**Streptomyces coelicolor SCO0888 – Secreted protein**

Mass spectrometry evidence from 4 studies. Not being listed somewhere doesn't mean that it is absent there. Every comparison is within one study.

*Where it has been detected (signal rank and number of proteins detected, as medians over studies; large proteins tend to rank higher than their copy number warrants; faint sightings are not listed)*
cultured cells — #560 of 1800 (4 studies, 200 to 1100)

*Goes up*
strain 2H1A vs wild type, in Streptomyces coelicolor colonies grown on SFM agar: 2.8-fold (n=3)
strain 2H1I vs wild type, in Streptomyces coelicolor colonies grown on SFM agar: 2.2-fold (n=3)
strain 8H1B vs wild type, in Streptomyces coelicolor colonies grown on SFM agar: 1.6-fold (n=3)
strain 9H1B vs wild type, in Streptomyces coelicolor colonies grown on SFM agar: 1.6-fold (n=3)

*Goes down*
41 h vs 29 h after inoculation (after vs before phosphate depletion), in mycelium of Streptomyces coelicolor M145 from batch fermentations: 2.2-fold (n=3)
65 h vs 33 h after inoculation (after vs before phosphate depletion), in mycelium of Streptomyces coelicolor M1152 from batch fermentations: 6.1-fold (n=3)
M1152 vs M145 at 33 h after inoculation, in mycelium of Streptomyces coelicolor M1152 from batch fermentations vs mycelium of Streptomyces coelicolor M145 from batch fermentations: 3.8-fold (n=3)